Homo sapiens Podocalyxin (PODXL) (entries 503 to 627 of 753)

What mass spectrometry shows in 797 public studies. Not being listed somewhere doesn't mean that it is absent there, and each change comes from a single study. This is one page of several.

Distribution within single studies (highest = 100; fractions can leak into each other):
- SUP-B15 cells 100, 697 cells 97, SEM cells 90, ALL-PO cells 83, down to ALL-SIL cells 15
- SU.86.86 cells 100, COR-L24 cells 72, TT cells 54, KYSE-270 cells 42
- embryonic stem cells 100, 2102Ep cells 79
- PNT2 cells membranes 100
- induced pluripotent stem cells 100, HUVEC 71, iPSC-derived endothelial cells 8
- SK-N-AS cells 100, CAL-33 cells 28, HEK293T cells 17, Jurkat cells 6
- U2OS cells 100, RPE1 cells 64, HCT116 cells 51, HEK293T cells 32
- SNU-387 cells 100, HuH-6 cells 56, SNU-182 cells 45, PH5CH hepatocytes 28, down to HepG2 cells 1
- BLM cells 100, MCF7 cells 73, NCI-H1975 cells 63, LPS141 cells 58, down to Jurkat cells 11
- SW1990 cells 100, HPAC cells 84, MIA PaCa-2 cells 50, Panc 10.05 cells 25, down to PANC-1 cells 3
- PH5CM-LTb1 cells 100, SNU-387 cells 98, Huh-6 cells 56, PH5CH-LTm cells 52, down to HepG2 cells 1
- GIN31 cells 100, GIN8 cells 5
- GIN31 cells membranes 100, GIN8 cells membranes 11, GIN28 cells membranes 5
- KURAMOCHI cells 100, OVSAHO cells 34, SK-OV-3 cells 25, CaOV3 cells 23, down to A2780 cells 3
- K562 cells 100, MOLM-16 cells 47, NOMO-1 cells 28
- MDA-MB-231 cells 100, MCF10A cells 2, BT-549 cells 1
- fractions of HEK293T cells: REEP5-positive ER membrane vesicles 100, microsomes 18, whole 8
- fractions of MDA-MB-231 cells: large extracellular vesicles 100, motile vesicles 61, blebbisomes 51, small extracellular vesicles 46

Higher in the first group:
- human 22Rv1 prostate cancer cells vs human RWPE-1 benign prostate epithelial cells | 22Rv1 prostate cancer cells vs benign RWPE-1 cells, both in MEM | 5.9x (n=3)
- human A375 melanoma cells | gemcitabine (20 nM, 24 h) vs untreated | 1.6x (n=3)
- human A549 cells | NS1 G184R vs NS1 G184 virus (dsRNA-binding mutant, F103/M106 background) | 1.9x (n=6)
- human A549 lung carcinoma cells | cisplatin vs dimethylformamide vehicle | 1.9x (n=5)
- human A673 Ewing sarcoma cells with doxycycline-inducible EWSR1-FLI1 shRNA | doxycycline-induced EWSR1-FLI1 knockdown vs untreated | 1.8x (n=3)
- extracellular vesicles isolated from human amniotic fluid | term vs second trimester gestation | 1.8x (n=6)
- primary B cells isolated from human peripheral blood and cultured | EBV infection (2 days) vs uninfected | 1.7x (n=3)
- primary B cells isolated from human peripheral blood and cultured | EBV infection (4 days) vs uninfected | 3.9x (n=3)
- primary B cells isolated from human peripheral blood and cultured | EBV infection (7 days) vs uninfected | 4x (n=3)
- primary B cells isolated from human peripheral blood and cultured | EBV infection (14 days) vs uninfected | 2.2x (n=3)
- human Calu-3 lung adenocarcinoma cells | alpha variant SARS-CoV-2 (7 days) vs not infected | 1.5x (n=3)
- human clear cell renal cell carcinoma (ccRCC) cell line cells | STBD1 siRNA knockdown vs control siRNA | 1.9x (n=3)
- cerebral organoids (35-40 days in vitro) differentiated from human induced pluripotent stem cells | schizophrenia patient-derived vs healthy control-derived | 1.9x (n=8)
- primary human coronary artery endothelial cells cultured for 7 days | 1% O2 vs 20% O2 for 7 days | 2x (n=5)
- cultured human cells (FamC set) | Torin vs DMSO | 1.3x (n=4)
- cultured human cells | STM METTL3 inhibitor vs DMSO | 1.5x (n=4)
- human foreskin fibroblast line hFF | SBDS siRNA vs AllStars control siRNA, 4 days | 1.3x (n=3)
- patient-derived GNS166 glioma stem cells cultured as adherent neural stem cell cultures | 5 µM FRB44 vs untreated | 2.3x (n=4)
- human HCC827 lung adenocarcinoma cells | gefitinib-resistant HCC827/GR vs parental HCC827 | 5x (n=3)
- human HCCLM3 hepatocellular carcinoma cells | TGFB1 (10 ng/mL, 48 h) vs untreated | 8.6x (n=3)
- human HEK293T cells | TIMMDC1 knockout vs wild type | 1.6x (n=3)
- hepatic progenitor cells (day 9 of differentiation) derived from human embryonic stem cells | HNF4A DNA-binding domain deletion vs wild type, at day 9 | 1.7x (n=4)
- immature hepatocytes (day 16 of differentiation) derived from human embryonic stem cells | HNF4A DNA-binding domain deletion vs wild type, at day 16 | 1.8x (n=4)
- human HFF-1 foreskin fibroblasts | HCMV infection (48 h) vs mock, in wild-type cells | 3.2x (n=4)
- human HFF-1 foreskin fibroblasts | HCMV infection (72 h) vs mock, in wild-type cells | 2.3x (n=4)
- human HFF-1 foreskin fibroblasts | HCMV infection (48 h) vs mock, in ZAP knockout cells | 3.9x (n=4)
- human HFF-1 foreskin fibroblasts | HCMV infection (72 h) vs mock, in ZAP knockout cells | 2.9x (n=4)
- secreted proteins in serum-free conditioned medium of human HS-5 bone marrow stromal cells | LYN knockout vs wild type | quantified only in LYN KO (n=3)
- human HT-1080 fibrosarcoma cells | miR-940 overexpression vs control pre-miR transfection | 1.6x (n=4)
- proliferative early-passage human IMR90 lung fibroblasts | hydrogen peroxide (2 h, lysed 24 h later) vs untreated | 1.5x (n=3)
- human IMR90 lung fibroblasts | replicative senescence vs proliferative cells | 1.7x (n=4)
- human IMR90 lung fibroblasts | replicative senescence vs proliferative | 1.8x (n=4)
- human IMR90 lung fibroblasts | replicative senescence vs proliferative, both treated with 8 uM Bortezomib for 4 h | 1.8x (n=4)
- human H9 embryonic stem cell-derived induced neurons at day 20 of differentiation | ATG12 knockout vs wild type | 1.4x (n=4)
- human induced pluripotent stem cells 201B7 vs human dermal fibroblasts HDF1388 in culture | iPSC 201B7 vs parental dermal fibroblasts | 3.2x (n=3)
- human Ff-I01 iPSCs differentiated into hepatocyte-like cells in 2D culture | day 9 of differentiation vs day 0 iPSCs | 1.5x (n=3)
- human K029A melanoma cells | chronic BRAF-inhibitor resistant vs parental, both DMSO-treated | 16x (n=3)
- primary human kidney proximal tubular epithelial cells (hTECs) expanded in culture | TGF-β for 48 h (samples labelled tgfb_1ug) vs untreated | 1.4x (n=3)
- primary human kidney proximal tubular epithelial cells (hTECs) expanded in culture | TGF-β for 48 h (samples labelled tgfb_2ug) vs untreated | 1.4x (n=3)
- immune cell-depleted cell pellets (tumor, hepatocyte and stromal cells) from liver tissue of patients with hepatocellular carcinoma | hepatocellular carcinoma tumor vs adjacent non-tumorous liver | 3x (n=29)
- human LNCaP prostate cancer cells vs human RWPE-1 benign prostate epithelial cells | LNCaP prostate cancer cells vs benign RWPE-1 cells, both in MEM | 2.8x (n=3)
- membrane proteins from human lung adenocarcinoma cell lines | CL1-5 cell line vs CL1-0 cell line | 15x (n=3)
- human LX-2 hepatic stellate cell line lysates | TGF-β1 vs untreated | 2x (n=6)
- FACS-sorted green-labelled human M1B26 cells (transformed MCF10A derivative) vs FACS-sorted red-labelled human MCF10A breast epithelial cells | transformed M1B26 cells vs MCF10A cells | 1.9x (n=5)
- human MCF-7 breast cancer cells | FGF2 (24 h) vs control | 2x (n=3)
- human MCF-7 breast cancer cells | FGF4 (24 h) vs control | 1.7x (n=3)
- human MCF7 breast cancer cells | long-term estrogen-deprived (LTED) vs parental, both serum-starved and unstimulated | 2.3x (n=3)
- human MCF7 breast cancer cells | long-term estrogen-deprived (LTED) cells in their own estrogen-free medium vs parental cells in normal medium | 2.3x (n=3)
- human MCF7 breast cancer cells | long-term estrogen deprivation vs parental regular medium | 2.5x (n=3)
- human MDA-MB-231 breast cancer cells | palbociclib (7 days) vs DMSO, in serum-containing medium | 2x (n=2)
- human MDA-MB-231 breast cancer cells | palbociclib (7 days) vs DMSO, serum-free medium for the last 24 h | 1.8x (n=3)
- serum-free culture medium of human MDA-MB-231 breast cancer cells | palbociclib (7 days) vs DMSO | 1.7x (n=3)
- human MDA-MB-231 breast cancer cells vs human MCF-10A breast epithelial cells | MDA-MB-231 triple-negative breast cancer cells vs non-tumorigenic MCF-10A cells | 57x (n=9)
- human MDA-MB-231 triple-negative breast cancer cells | radioresistant vs parental (radiosensitive) | 2.2x (n=3)
- human MHH-ES-1 Ewing sarcoma cells with doxycycline-inducible EWSR1-FLI1 shRNA | doxycycline-induced EWSR1-FLI1 knockdown vs untreated | 2.9x (n=3)
- human OCI-Ly18 diffuse large B cell lymphoma cells | EZH2 inhibitor vs DMSO | 2.1x (n=4)
- human OCI-Ly18 diffuse large B cell lymphoma cells | DOT1L inhibitor plus EZH2 inhibitor vs DMSO | 1.8x (n=4)
- human OCI-Ly8 diffuse large B cell lymphoma cells | EZH2 inhibitor vs DMSO | 2.5x (n=4)
- human OCI-Ly8 diffuse large B cell lymphoma cells | DOT1L inhibitor plus EZH2 inhibitor vs DMSO | 7.8x (n=4)
- human PANC-1 pancreatic cancer cells | PRLX-93936 (500 nM, 10 h) vs DMSO | 1.5x (n=3)
- human PC3 prostate cancer cells vs human RWPE-1 benign prostate epithelial cells | PC3 prostate cancer cells vs benign RWPE-1 cells, both in MEM | 8.8x (n=3)
- human RKO colon carcinoma cells | vemurafenib-resistant vs vemurafenib-sensitive parental cells | 4.8x (n=7)
- human SH-SY5Y neuroblastoma cells | heterozygous USP7 knockout vs wild type, undifferentiated | 1.9x (n=3)
- human SH-SY5Y neuroblastoma cells | differentiated vs undifferentiated, wild type | 2.1x (n=3)
- human SH-SY5Y neuroblastoma cells | FT671 vs DMSO, undifferentiated | 2.7x (n=3)
- skin tape strips from adults with moderate-to-severe atopic dermatitis, abrocitinib arm | abrocitinib 4 weeks vs before treatment, lesional skin | 3.5x (n=11)
- human SU-DHL-6 diffuse large B cell lymphoma cells | EZH2 inhibitor vs DMSO | 1.5x (n=4)
- human SU-DHL-6 diffuse large B cell lymphoma cells | DOT1L inhibitor plus EZH2 inhibitor vs DMSO | 1.7x (n=4)
- syncytiotrophoblasts differentiated in culture from human trophoblast stem cells | BAP1 overexpression vs control, after syncytiotrophoblast differentiation | 2.2x (n=3)
- human U2OS osteosarcoma cells | Nutlin-3a (24 h) vs DMSO, in parental cells | 1.5x (n=10)
- human U-2 OS osteosarcoma cells | CPSF6 knockdown vs non-silencing control, both at 37 °C | 2.3x (n=4)
- human U-2 OS osteosarcoma cells | CPSF6 knockdown vs non-silencing control, both at 39 °C | 2.7x (n=4)
- primary human umbilical vein endothelial cells (HUVEC) | 1 mM glyoxal (48 h) vs untreated | 2x (n=4)
- human umbilical vein endothelial cells (HUVEC) cultured under flow or static conditions | laminar shear stress vs static | 3x (n=4)
- human umbilical vein endothelial cells (HUVEC) cultured under flow or static conditions | laminar vs oscillatory shear stress | 2.3x (n=4)

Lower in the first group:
- human 1BR3-hTERT immortalized fibroblasts | 6 Gy irradiation (48 h) vs untreated, in PBRM1 knockout cells | 2.3x (n=2)
- human A549 cells | influenza A virus infection (18 h) vs mock | 1.8x (n=3)
- adrenal gland tissue from children | adrenocortical tumour vs normal adrenal tissue | 2x (n=32)
- high-abundance-protein-depleted serum from adult humans | COVID-19 patients vs healthy controls | 1.4x (n=7)
- surgically resected breast tissue from patients with triple-negative breast cancer | triple-negative breast tumor vs matched adjacent non-tumor tissue | 1.9x (n=9)
- human BT474 breast cancer cells | 20 µM E2 vs untreated | 1.8x (n=4)
- human cerebral organoids derived from stem cells | day 25 vs day 0 of differentiation | 5.2x (n=4)
- human cerebral organoids derived from stem cells | day 43 vs day 0 of differentiation | 9.6x (n=4)
- human cerebral organoids derived from stem cells | day 70 vs day 0 of differentiation | 9.6x (n=4)
- human cerebral organoids derived from stem cells | day 120 vs day 0 of differentiation | 9.7x (n=4)
- human neural stem cells differentiated in culture for 14 days vs human neural stem cells in culture | 14 days of differentiation (PBS) vs undifferentiated | 1.9x (n=3)
- human neocortex-derived neuroepithelial stem cell cultures | 30 days of differentiation vs undifferentiated stem cells | 2x (n=3)
- human neocortex-derived neuroepithelial stem cell cultures | 90 days of differentiation vs undifferentiated stem cells | 3.1x (n=3)
- embryoid bodies differentiated from human hi12 iPSCs vs human hi12 induced pluripotent stem cells | embryoid bodies vs iPSCs | 1.9x (n=3)
- embryoid bodies differentiated from human H9 embryonic stem cells vs human H9 embryonic stem cells | embryoid body differentiation vs undifferentiated stem cells | 1.9x (n=3)
- human EW-1 Ewing sarcoma cells with doxycycline-inducible EWSR1-FLI1 shRNA | doxycycline-induced EWSR1-FLI1 knockdown vs untreated | 2x (n=3)
- human HCT116 colorectal cancer cells | BRG1 knockout after 8 months vs early time point | 1.4x (n=2)
- human HEK293 cells | MFN2-FLAG re-expression vs MFN2 knockout | 1.5x (n=5)
- human HEK293T cells | chronic heat stress 39 °C for 1 day vs 37 °C, wild type | 2.1x (n=3)
- human HEK293T cells | MG132 vs DMSO in cysteine-free medium | 1.6x (n=4)
- human HEK293T cells | MARCHF6 knockout vs non-targeting control | 2.1x (n=3)
- human induced pluripotent stem cells undergoing hepatogenic differentiation | day 12 of HC3X differentiation vs day 0 undifferentiated | 9.2x (n=4)
- human induced pluripotent stem cells undergoing hepatogenic differentiation | day 20 of HC3X differentiation vs day 0 undifferentiated | 24x (n=4)
- proliferative early-passage human IMR90 lung fibroblasts | Inflachromene (5 days) vs untreated | 1.8x (n=3)
- proliferative early-passage human IMR90 lung fibroblasts | serum starvation (0.01% FBS, 1 day) vs complete medium | 3.6x (n=3)
- induced hepatocytes differentiated from human iPSCs in culture vs human induced pluripotent stem cells | induced hepatocytes vs iPSCs, both control | 1.9x (n=5)
- human hiPSC-derived Ngn2-induced neurons vs human hiPSCs | Ngn2-induced neurons (18 days) vs hiPSCs | 9x (n=2)
- human iPSC-derived NGN2-induced glutamatergic neurons | differentiation time point 10 vs time point 1 | 5.2x (n=2)
- H9 human embryonic stem cells differentiating into induced neurons by NGN2 induction | day 1 vs day 0 of neuronal differentiation | 3.2x (n=2)
- H9 human embryonic stem cells differentiating into induced neurons by NGN2 induction | day 2 vs day 0 of neuronal differentiation | 8x (n=2)
- H9 human embryonic stem cells differentiating into induced neurons by NGN2 induction | day 4 vs day 0 of neuronal differentiation | 11x (n=2)
- H9 human embryonic stem cells differentiating into induced neurons by NGN2 induction | day 6 vs day 0 of neuronal differentiation | 14x (n=2); this study has 3 more such comparisons